## Serine/threonine-protein kinase RIO2 (riok-2) in Caenorhabditis elegans

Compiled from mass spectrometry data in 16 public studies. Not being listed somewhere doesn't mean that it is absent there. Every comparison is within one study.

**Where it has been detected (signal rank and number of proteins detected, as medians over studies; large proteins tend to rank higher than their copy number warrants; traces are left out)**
* whole animal; rank 2000 of 5500 (2 studies, 1700 to 2200)
* gonad; rank 1400 of 2700 (1 study)
* whole organism; rank 2000 of 4000 (4 studies, 1400 to 3000)
* whole body; rank 2300 of 5200 (5 studies, 1900 to 3000)
* L4 larva; rank 2700 of 6000 (1 study)
* young adult; rank 2800 of 5200 (2 studies, 2700 to 2900)

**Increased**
* day 15 vs day 1 of adulthood, wild type, in whole adult C. elegans worms: 1.8-fold (n=4)
* ncl-1 RNAi vs control RNAi at adult day 6, in whole adult Caenorhabditis elegans worms fed E. coli HT115: 1.7-fold (n=5)
* ncl-1 RNAi vs control RNAi at adult day 12, in whole adult Caenorhabditis elegans worms fed E. coli HT115: 2-fold (n=5)

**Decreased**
* day 6 vs day 0, wild type, in insoluble protein aggregates from Caenorhabditis elegans: 1.9-fold (n=3)
* adult day 12 vs adult day 2, both control RNAi, in whole adult Caenorhabditis elegans worms fed E. coli HT115: 2.3-fold (n=5)

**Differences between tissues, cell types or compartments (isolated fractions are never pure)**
* gonad vs intestine, tissue pooled from five worms, in Caenorhabditis elegans: 8.6-fold higher (n=4)